Title: PTPMT1 – protein tyrosine phosphatase, mitochondrial 1 in Equus caballus

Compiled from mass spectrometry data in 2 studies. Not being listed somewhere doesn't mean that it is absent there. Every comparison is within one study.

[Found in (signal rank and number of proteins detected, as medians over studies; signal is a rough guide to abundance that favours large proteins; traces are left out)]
- articular cartilage [#1500 of 3000 (1 study)]
- left atrium [#2100 of 4500 (1 study)]
- right atrium [#2100 of 4800 (1 study)]
- right ventricle [#2200 of 4600 (1 study)]
- left ventricle [#2200 of 4500 (1 study)]